# Mus musculus Pla2g10 – Group 10 secretory phospholipase A2

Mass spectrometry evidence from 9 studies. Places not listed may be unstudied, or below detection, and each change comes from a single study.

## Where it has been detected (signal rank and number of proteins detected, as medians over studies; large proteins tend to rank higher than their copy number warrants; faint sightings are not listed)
- sperm — no. 2500 of 4200 (3 studies, 1500 to 3100)
- intestinal epithelial cells — no. 3500 of 7300 (1 study)
- colon — no. 4300 of 9400 (2 studies, 3800 to 4800)
- colon epithelium (Mus musculus with Citrobacter rodentium) — no. 3600 of 6300 (1 study)
- colon epithelial cells — no. 4400 of 6800 (1 study)

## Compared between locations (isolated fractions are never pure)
- Mus musculus; distal vs proximal colon epithelium: 1.6× higher (n=4)